## Uncharacterized protein (LTBP1), Cavia porcellus

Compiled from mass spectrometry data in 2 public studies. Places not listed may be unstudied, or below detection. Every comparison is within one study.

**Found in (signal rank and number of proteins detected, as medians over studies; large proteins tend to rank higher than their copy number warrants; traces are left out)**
sclera  rank 560 of 6100 (1 study)
choroid  rank 2200 of 6700 (1 study)

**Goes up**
aortic constriction plus isoproterenol heart failure vs sham control [left ventricle free wall of guinea pig hearts]: 2-fold (n=4)